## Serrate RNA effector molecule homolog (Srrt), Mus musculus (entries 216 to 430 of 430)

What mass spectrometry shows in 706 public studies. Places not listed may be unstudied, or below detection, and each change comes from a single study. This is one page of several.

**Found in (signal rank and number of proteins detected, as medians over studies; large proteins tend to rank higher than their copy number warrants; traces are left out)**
- Renca cells [no. 640 of 920 (1 study)]
- midbrain [no. 1500 of 5100 (1 study)]
- lung [no. 1600 of 5700 (18 studies, middle half 1200 to 1900)]
- reticulocytes [no. 1100 of 2500 (1 study)]
- abscess interface (Mus musculus with Staphylococcus aureus) [no. 1000 of 2200 (1 study)]
- alveolar macrophages [no. 1400 of 4000 (1 study)]
- adipose tissue [no. 1800 of 6500 (1 study)]
- colon enterocytes [no. 840 of 1500 (1 study)]
- pancreatic cancer organoids [no. 1600 of 5100 (1 study)]
- primary hepatocytes [no. 1500 of 4900 (2 studies, 1500 to 1600)]
- visceral adipose tissue [no. 1700 of 6300 (2 studies, 1100 to 2300)]
- cerebellum [no. 1300 of 3600 (11 studies, middle half 1100 to 1500)]
- cultured microglia [no. 1800 of 7000 (1 study)]
- heart left ventricle [no. 1500 of 4600 (4 studies, 890 to 2100)]
- stomach [no. 2000 of 7700 (3 studies, 1600 to 2000)]
- liver [no. 1600 of 5100 (77 studies, middle half 1300 to 2000)]
- dorsal root ganglion [no. 2000 of 7900 (3 studies, 1900 to 2500)]
- subcutaneous adipose tissue [no. 1800 of 6200 (2 studies, 1200 to 2400)]
- olfactory bulb [no. 1400 of 3600 (3 studies, 1100 to 1500)]
- right atrium [no. 1700 of 5500 (2 studies, 1600 to 1800)]
- gonadal white adipocytes [no. 2000 of 7600 (1 study)]
- colonic mucus [no. 910 of 1500 (1 study)]
- colon [no. 1400 of 3400 (11 studies, middle half 1200 to 1500)]
- calvarial osteoblasts [no. 1600 of 4800 (1 study)]
- embryo [no. 1700 of 5400 (2 studies, 580 to 2900)]
- pancreas [no. 2000 of 7000 (3 studies, 1200 to 2500)]
- brain endothelial cells [no. 1400 of 3700 (6 studies, 500 to 1900)]
- gastric epithelial cells [no. 1600 of 4400 (1 study)]
- striatum [no. 1800 of 5700 (7 studies, 910 to 3000)]
- monocytic MDSCs [no. 1000 of 1900 (1 study)]
- dorsal root ganglion macrophages [no. 1000 of 1900 (1 study)]
- bone marrow-derived dendritic cells (Mus musculus with Murine coronavirus) [no. 1200 of 2600 (1 study)]
- Hoxb8-derived macrophages [no. 1800 of 5100 (2 studies, 1700 to 1800)]
- cecal contents (microbial community with Mus musculus) [no. 1100 of 1800 (1 study)]
- renal proximal tubule cells [no. 1100 of 2000 (1 study)]
- left atrium [no. 1800 of 5300 (2 studies, 1700 to 1900)]
- kidney cortex [no. 1000 of 1800 (1 study)]
- cochlea [no. 970 of 1500 (1 study)]
- blood myeloid cells [no. 2000 of 6000 (1 study)]
- bone marrow-derived dendritic cells [no. 1400 of 2900 (2 studies, 1300 to 1400)]
- cortical cultures (Mus musculus with Human alphaherpesvirus 1) [no. 1600 of 4100 (1 study)]
- pericytes [no. 1800 of 5000 (1 study)]
- brainstem [no. 1800 of 5000 (2 studies, 1400 to 2200)]
- brain [no. 1900 of 5600 (37 studies, middle half 1300 to 2500)]
- morula [no. 1700 of 4300 (2 studies, 1400 to 2000)]
- C2C12 myoblasts [no. 1100 of 1700 (1 study)]
- cerebral cortex [no. 1800 of 4800 (14 studies, middle half 1200 to 2500)]
- hippocampus [no. 1900 of 4800 (31 studies, middle half 1600 to 2300)]
- GT1-7 cells [no. 1700 of 3700 (1 study)]
- cortical cultures [no. 1800 of 4200 (1 study)]
- muscle [no. 1700 of 3500 (2 studies, 1500 to 1800)]
- C2C12 myotubes [no. 1700 of 3700 (4 studies, 1500 to 2100)]
- gonadal adipose tissue [no. 2300 of 6400 (1 study)]
- subcutaneous white adipose tissue [no. 2200 of 6100 (3 studies, 2100 to 2400)]
- heart [no. 2000 of 4600 (21 studies, middle half 1600 to 2700)]
- 3T3-L1 adipocytes [no. 1600 of 3000 (1 study)]
- sciatic nerve [no. 2500 of 6700 (4 studies, 850 to 3200)]
- nucleus accumbens [no. 2200 of 5400 (1 study)]
- frontal cortex [no. 2200 of 5400 (2 studies, 1500 to 2900)]
- circle of Willis [no. 1900 of 4000 (1 study)]
- epididymal white adipose tissue [no. 2300 of 5500 (4 studies, 1400 to 3100)]
- pulmonary artery smooth muscle cells [no. 1500 of 2200 (1 study)]
- kidney (Mus musculus with Mouse kidney parvovirus) [no. 1400 of 2100 (1 study)]
- brown adipose tissue [no. 2300 of 5300 (6 studies, 1800 to 2400)]
- prostate [no. 1800 of 3100 (2 studies)]
- retinal progenitor cells [no. 2200 of 4700 (1 study)]
- tendon [no. 1900 of 3600 (1 study)]
- cardiomyocytes [no. 2400 of 5800 (2 studies, 1900 to 2900)]
- late 2-cell embryo [no. 2400 of 5200 (2 studies, 1900 to 2800)]
- left ventricle [no. 2300 of 4800 (5 studies, 1400 to 2700)]
- muscle-tendon junction [no. 1900 of 3400 (1 study)]
- hippocampal neurons [no. 2800 of 7300 (2 studies, 2800 to 2900)]
- full-grown oocytes [no. 1900 of 3400 (1 study)]
- cortico-hippocampal neurons [no. 2100 of 3800 (1 study)]
- right ventricle [no. 2400 of 4900 (3 studies, 1700 to 2600)]
- skeletal muscle [no. 2100 of 3800 (7 studies, 1200 to 3000)]
- hypothalamus [no. 2800 of 6300 (5 studies, 2000 to 3300)]
- soleus muscle [no. 2500 of 4800 (3 studies, 1700 to 2600)]
- mini-oocytes [no. 2800 of 6000 (1 study)]
- MII oocytes [no. 2600 of 5200 (2 studies, 2100 to 3200)]
- late 1-cell embryo [no. 2700 of 5200 (2 studies, 2000 to 3400)]
- cortex [no. 2700 of 4200 (1 study)]
- mammary xenograft tumor (Homo sapiens with Mus musculus) [no. 3900 of 8100 (1 study)]
- liver-recruited macrophages [no. 2900 of 4600 (1 study)]

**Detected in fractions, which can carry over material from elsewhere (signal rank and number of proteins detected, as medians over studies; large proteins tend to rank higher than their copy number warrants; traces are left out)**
- liver, nucleus [no. 43 of 2800 (1 study)]
- brain, nucleus [no. 87 of 3100 (1 study)]
- embryonic fibroblasts, chromatin gradient fraction 5 [no. 53 of 570 (1 study)]
- early differentiated embryonic stem cells, chromatin [no. 150 of 4200 (1 study)]
- embryonic stem cells, nuclear extract [no. 150 of 3200 (2 studies, 120 to 180)]
- embryonic stem cells, chromatin [no. 160 of 3400 (6 studies, 110 to 380)]
- epiblast stem cells, chromatin [no. 180 of 4000 (1 study)]
- forebrain excitatory neurons, nucleus [no. 190 of 2100 (1 study)]
- C2C12 cells, nucleus [no. 330 of 5800 (1 study)]
- liver, pericentric heterochromatin [no. 220 of 2100 (1 study)]
- brain endothelial cells, extracellular vesicles [no. 340 of 4900 (1 study)]
- iKras PDAC cells, RNA-bound proteins (OOPS interface) [no. 230 of 2200 (1 study)]
- pachytene/diplotene/diakinesis spermatocytes, chromatin [no. 230 of 2000 (1 study)]
- pluripotent stem cells, chromatin [no. 400 of 5600 (1 study)]
- testis, 80S ribosomes [no. 210 of 1300 (1 study)]
- retina outer nuclear layer, outer nuclear layer [no. 330 of 3200 (1 study)]
- embryonic stem cells, nucleus [no. 380 of 4200 (3 studies, 340 to 520)]
- embryonic fibroblasts, chromatin gradient fraction 4 [no. 280 of 1900 (1 study)]
- mesothelial cells, membranes [no. 500 of 6000 (1 study)]
- small intestinal epithelial cells, membranes [no. 520 of 6400 (1 study)]
- hepatic stellate cells, membranes [no. 480 of 3900 (1 study)]
- J774 macrophages, light membranes [no. 440 of 3100 (1 study)]
- MH-S cells, extracellular vesicles [no. 540 of 4300 (1 study)]
- embryonic stem cells, cytosol [no. 500 of 3300 (1 study)]
- lung, extracellular vesicles [no. 520 of 3600 (1 study)]
- bone marrow, cytoplasm [no. 760 of 7300 (1 study)]
- mesothelial cells, cytosol [no. 590 of 4200 (1 study)]
- small intestinal epithelial cells, cytosol [no. 670 of 4900 (1 study)]
- SCLC cells, extracellular vesicles [no. 460 of 2300 (1 study)]
- T-cell blasts, exosomes [no. 560 of 3100 (1 study)]
- leptotene/zygotene spermatocytes, chromatin [no. 420 of 1700 (1 study)]
- bone marrow-derived dendritic cells, phagosomes [no. 500 of 2300 (1 study)]
- RAW264.7 cells, phagosomes [no. 580 of 2800 (1 study)]
- brain, pericentric heterochromatin [no. 600 of 2800 (1 study)]
- liver, post-nuclear supernatant [no. 710 of 3800 (1 study)]
- liver, nuclear extract [no. 940 of 6500 (1 study)]
- hepatic stellate cells, cytosol [no. 680 of 3100 (1 study)]
- bone marrow neutrophils, neutrophil extracellular traps [no. 860 of 4600 (1 study)]
- embryonic fibroblasts, chromatin gradient fraction 2 [no. 570 of 1900 (1 study)]
- bone marrow, membranes [no. 1200 of 8500 (1 study)]
- C2C12 cells, cytoplasm [no. 1100 of 6900 (1 study)]
- heart left ventricle, soluble fraction [no. 1000 of 5500 (1 study)]
- pancreas, soluble fraction [no. 910 of 4000 (1 study)]
- retina, membranes [no. 950 of 4200 (1 study)]
- kidney, nuclear extract [no. 1300 of 7200 (1 study)]
- brown adipose tissue, mitochondria [no. 990 of 4300 (1 study)]
- embryonic stem cells, mitotic chromosomes [no. 870 of 3100 (1 study)]
- T-cell blasts, T-cell immunological synaptosomes [no. 960 of 3300 (1 study)]
- stem cells, chromatin [no. 1100 of 4300 (1 study)]
- brain microvessels, microvascular fragments [no. 1700 of 9100 (1 study)]
- bone marrow neutrophils, neutrophil extracellular traps (Mus musculus with SFTS virus) [no. 1200 of 4200 (1 study)]
- lung, nuclear extract [no. 1600 of 7400 (1 study)]
- liver, cytoplasm [no. 1800 of 6600 (1 study)]
- gonadal white adipocytes, culture medium [no. 2000 of 6900 (1 study)]
- cerebral cortex, cytosol [no. 2300 of 8200 (1 study)]
- cerebral cortex, synaptoneurosomes [no. 2600 of 8600 (1 study)]

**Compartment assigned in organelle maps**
- nucleus [liver]

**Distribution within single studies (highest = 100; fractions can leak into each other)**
- spleen 100, thymus 91, lung 3, kidney 2
- blastocyst 100, morula 50, 8-cell embryo 43, late 1-cell embryo 32, down to 4-cell embryo 29
- liver nucleus 100, brain nucleus 41, liver pericentric heterochromatin 19, brain pericentric heterochromatin 4
- microglia 100, BV-2 cells 17, cultured microglia 16
- bone marrow 100, spleen 99, large intestine 93, kidney 75, down to skeletal muscle 34
- sciatic nerve 100, paw skin 27, dorsal root ganglion 23, dorsal spinal cord 13
- cerebellum 100, olfactory bulb 60, frontal cortex 52, hippocampus 49, down to striatum 39
- fractions of 4T1 cells: small extracellular vesicles 100, large extracellular vesicles 71, 2800 g pellet 43, blebbisomes 30

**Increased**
- secreted proteins in concentrated culture supernatant of mouse 9091 pancreatic cancer cells; trametinib plus nintedanib (3 days) vs untreated: 9.7× (n=3)
- secreted proteins in concentrated culture supernatant of mouse 9091 pancreatic cancer cells; trametinib plus nintedanib (7 days) vs untreated: 12× (n=3)
- blastocysts from C57BL/6J female x PWK/PhJ male mice, cultured in vitro from 8-cell embryos vs full-grown oocytes of C57BL/6J female mice; blastocyst vs full-grown oocyte: 6.9× (n=2)
- cochleae of male BALB/c mice vs cochleae of adult male BALB/c mice; neonatal vs normal-hearing adult: quantified only in Neonate (n=3)
- mouse embryonic stem cell-derived gastruloids; 48 h vs 0 h: 1.7× (n=3)
- heart tissue of mice; Barth syndrome model vs wild type, both given solvent: 4.2× (n=3)
- extracellular vesicles from J774 mouse macrophage cultures; Coxiella burnetii infection vs uninfected: 1.6×
- kidney of adult mice; unilateral ureteral obstruction vs sham operation: 3× (n=5)
- mouse embryonic fibroblast (MEF) cells; osmotic stress (sucrose 450 mosm/L, 24 h) vs control medium, both mock transfected: 1.8× (n=5)
- mouse embryonic fibroblast (MEF) cells; osmotic stress (sucrose 450 mosm/L, 24 h) vs control medium, both Bpgm knockdown: 1.9× (n=5)
- oocyte-like cells (mini-oocytes) induced in culture from mouse embryonic stem cells vs fully grown oocytes collected from ovaries of mice; 4F mini-oocytes (day 21) vs in vivo fully grown oocytes: 1.9× (n=3)
- primary hepatocytes isolated from liver of adult male C57BL/6NTac mice and 2D-cultured vs liver of adult male C57BL/6NTac mice; 24 h 2D culture of primary hepatocytes vs whole liver: 2× (n=8)
- sorted blood reticulocytes of mice; Ypel5 conditional knockout vs wild type: 1.3× (n=3)
- sorted blood reticulocytes of mice; Maea conditional knockout (Vav1-Cre) vs wild type: 1.8× (n=2)

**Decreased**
- CD8+ T cells from wild-type mice; CD3/CD28 stimulation for 48 h vs not stimulated, Foxk1 knockout: 1.6× (n=4)
- inguinal white adipose tissue of adult male C57BL/6J mice; high-fat diet-induced obesity vs chow-fed control: 1.7× (n=5)
- kidney of C57BL/6J mice; 4 weeks vs 1 week of age: 1.5× (n=10)
- whole lenses of postnatal day 1 C57BL/6J mice vs whole lenses of embryonic day 15.5 C57BL/6J mice; postnatal day 1 vs embryonic day 15.5, wild type: 1.5× (n=3)
- mouse NIH-3T3 fibroblasts; valinomycin vs vehicle: 1.6× (n=3)
- mouse NIH-3T3 fibroblasts; valinomycin with oleic acid vs valinomycin alone: 2.6× (n=3)
- oocytes isolated from mouse ovaries; postnatal day 5 vs day 2: 1.5× (n=6)
- oocytes isolated from mouse ovaries; postnatal day 15 vs day 10: 1.6× (n=6)
- pancreatic islets of female mice; beta-cell Vps41 knockout vs floxed control: 1.5× (n=3)

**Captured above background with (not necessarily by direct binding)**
- biotin-poly-dG (15-mer) pull-downs from brain lysate of 16-week-old C57BL/6J mice vs biotin-poly-dA (15-mer) pull-downs from brain lysate of 16-week-old C57BL/6J mice; poly-dG pull-down vs poly-dA pull-down: quantified only in poly-dG (n=2)
- RNA-bound peptides from brain cells of 12-week-old wild-type and R6/2 Huntington's disease model mice; UV cross-linked vs non-cross-linked, wild type: quantified only in WT UV (n=5)
- RNA-bound peptides from brain cells of 12-week-old wild-type and R6/2 Huntington's disease model mice; UV cross-linked vs non-cross-linked, R6/2 model: quantified only in HD UV (n=5)
- streptavidin pull-downs of EdU-labelled DNA-bound proteins from murine polyomavirus-infected C57 mouse embryonic fibroblasts; EdU pulse-chase (2 h) vs DMSO control with 2 h chase: 4.9× (n=5)
- ChIP pull-downs of crosslinked chromatin from mouse R1E embryonic stem cells; TRF2 ChIP vs IgG ChIP: 2× (n=4)
- anti-mAID pull-downs from nuclear extracts of mouse embryonic stem cells with endogenous BRD2-mAID-V5; BRD2 (anti-mAID) pull-down vs IgG control: quantified only in BRD2 pull-down (n=3)
- anti-GR chromatin pull-downs from liver of mice on a low-fat diet vs anti-IgG chromatin pull-downs from liver of mice on a low-fat diet; GR ChIP vs IgG ChIP, low-fat diet: 3.7× (n=3)
- anti-GR chromatin pull-downs from liver of mice on a high-fat diet vs anti-IgG chromatin pull-downs from liver of mice on a high-fat diet; GR ChIP vs IgG ChIP, high-fat diet: 2.6× (n=3)
- ChIP pull-downs of crosslinked chromatin from mouse liver; TRF2 ChIP vs IgG ChIP: 9× (n=4)
- co-immunoprecipitations from mouse N2A cells expressing HA-tagged human SFPQ variants or empty vector; wild-type SFPQ pull-down vs empty vector: 2.8× (n=4)
- co-immunoprecipitations from mouse N2A cells expressing HA-tagged human SFPQ variants or empty vector; altSFPQ pull-down vs empty vector: 2.6× (n=4)
- co-immunoprecipitations from mouse N2A cells expressing HA-tagged human SFPQ variants or empty vector; NLS-truncated SFPQ pull-down vs empty vector: 2.5× (n=4)
- nucleic acid affinity pull-downs from lysates of mouse RAW 264.7 macrophages; 5' cap ssRNA vs 5' hydroxyl ssRNA: 1300× (n=4)
- nucleic acid affinity pull-downs from lysates of mouse RAW 264.7 macrophages; 5' cap0 ssRNA vs 5' hydroxyl ssRNA: 1800× (n=4)
- nucleic acid affinity pull-downs from lysates of mouse RAW 264.7 macrophages; 5' cap1 ssRNA vs 5' hydroxyl ssRNA: 4300× (n=4)

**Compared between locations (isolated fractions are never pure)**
- Mus musculus brain; pericentric heterochromatin vs whole nuclei, brain: 9.3× lower (n=3)
- Mus musculus; brain capillary fraction vs whole brain lysate: 1.7× higher (n=4)
- Mus musculus; isolated brain endothelial cells vs full brain tissue: 2× higher (n=4)
- Mus musculus; cerebellum vs frontal cortex: 1.7× higher (n=8)
- Mus musculus; dentate gyrus granule cells vs CA pyramidal cells: 1.9× higher (n=2)
- Mus musculus; dorsal spinal cord vs dorsal root ganglia: 1.7× lower (n=6)
- Mus musculus; liver vs brain: 1.4× higher (n=2)
- Mus musculus liver; pericentric heterochromatin vs whole nuclei, liver: 4.6× lower (n=3)
- Mus musculus nuclear extract; lung vs liver, ZT7: 2.3× lower (n=3)
- mouse neural stem cells; nucleus vs whole cell input: 1.8× higher (n=4)
- mouse neural stem cells; nucleus vs cytosol: 1.7× higher (n=4)
- Mus musculus; podocytes vs endothelial cells: 1.9× lower (n=5)
- Mus musculus; outer nuclear layer vs photoreceptor segments, in control mice: 6.5× higher (n=6)
- Mus musculus T-cell blasts; TIS vs parental cell lysate: 2.6× lower (n=3)
- Mus musculus T-cell blasts; exosomes vs parental cell lysate: 2× higher (n=3)

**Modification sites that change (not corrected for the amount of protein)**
- S21 phosphorylation (Q99MR6): ULK1/ULK2 double knockout mouse embryonic fibroblasts; HBSS starvation (1 h) vs fed DMEM, in ULK1-re-expressing cells: 2.9× lower (n=5)
- S21 phosphorylation (Q99MR6): mouse embryonic stem cells (E14TG2a) differentiated towards epiblast-like cells; 24 h of epiblast-like cell induction vs untreated: 10× higher (n=4)
- S21 phosphorylation (Q99MR6): isolated pancreatic islets of mice; norepinephrine (30 min) vs untreated: 1.3× lower (n=3)
- S26 phosphorylation (Q99MR6): Erk1-knockout, Erk2-null mouse embryonic stem cells expressing analogue-sensitive Erk2 Q103A and inducible cRAF-ErT2; 4OHT induction of cRAF-ErT2 (2 h) vs non-induced, both with DMSO: 2.2× lower (n=3)
- S26 phosphorylation (Q99MR6): hippocampus of adult male C57BL/6N mice; pilocarpine-induced status epilepticus vs mock treatment, both 4 h after, diazepam given to both: 1.5× lower (n=4)
- S319 phosphorylation (Q99MR6): cortex of 4-6 week-old mice; TrkC D240A;D242A knock-in vs wild type: 1.4× higher (n=4)
- S4 phosphorylation (Q99MR6): mouse Ba/F3 pro-B cells expressing JAK2; JAK2 V617F vs wild-type JAK2, both untreated: 2.4× lower (n=4)
- S4 phosphorylation (Q99MR6): mouse Ba/F3 pro-B cells expressing JAK2; EPO vs untreated, wild-type JAK2: 1.7× lower (n=4)
- S492 phosphorylation (Q99MR6): quiescent primary lung fibroblasts from mice, grown to confluence in culture; 32 °C vs 37 °C, both in 350 mOsm/l medium: 1.4× lower (n=2)
- S680 phosphorylation (Q99MR6): mouse Ba/F3 pro-B cells expressing JAK2 V617F; MEK inhibitor vs DMSO: quantified only in MEK inhibitor (n=4)
- T543 phosphorylation (Q99MR6): hippocampus of adult male C57BL/6N mice; pilocarpine-induced status epilepticus vs mock treatment, both 4 h after, diazepam given to both: 1.6× higher (n=4)
- T543 phosphorylation (Q99MR6): hippocampus of adult male C57BL/6N mice; pilocarpine-induced status epilepticus vs mock treatment, both 24 h after, diazepam given to both: 1.3× higher (n=4)
- T543 phosphorylation (Q99MR6): mouse NIH3T3 cell clones stably expressing human Erk1; BVD-523 vs no inhibitor, Erk1 R84S, day 3: 3.3× higher (n=3)